Title: Homo sapiens FAAH2, Fatty-acid amide hydrolase 2

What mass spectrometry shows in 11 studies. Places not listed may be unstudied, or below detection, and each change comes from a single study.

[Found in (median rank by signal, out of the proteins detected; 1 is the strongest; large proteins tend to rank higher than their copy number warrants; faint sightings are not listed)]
• tumor interstitial fluid [rank 1000 of 2200 (1 study)]
• skin tumor [rank 4000 of 6500 (1 study)]
• melanoma [rank 4600 of 7300 (1 study)]
• NCI-H660 cells [rank 5300 of 9500 (1 study)]
• colorectal tumor [rank 6300 of 10000 (1 study)]

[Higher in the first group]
• human A431 epidermoid carcinoma cells | gefitinib (24 h) vs untreated, both with control siRNA | 1.3x (n=3)
• human A431 epidermoid carcinoma cells | gefitinib (48 h) vs untreated, both with control siRNA | 2x (n=3)
• human A431 epidermoid carcinoma cells | gefitinib (48 h) vs untreated, both with BCL6 siRNA | 1.3x (n=3)
• human HCT116 cells with auxin-inducible degron-tagged UPF1 | auxin-induced UPF1 depletion (18 h) vs DMSO | 1.9x (n=5)

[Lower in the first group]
• human Calu-3 lung adenocarcinoma cells | ancestral SARS-CoV-2 (7 days) vs not infected | 1.3x (n=3)
• human Calu-3 lung adenocarcinoma cells | alpha variant SARS-CoV-2 (7 days) vs not infected | 1.6x (n=3)
• human hiPSC-derived Ngn2-induced neurons vs human hiPSCs | Ngn2-induced neurons (18 days) vs hiPSCs | quantified only in hiPSC (n=2)
• human SW1222 colorectal cancer cells | acidic pH 6.4 vs pH 7.4, both in hypoxia | 3.2x (n=3)

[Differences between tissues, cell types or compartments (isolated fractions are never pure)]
• Homo sapiens CD4+ T cells | membrane/organelle fraction vs cytosol, resting cells | 8.4x higher (n=3)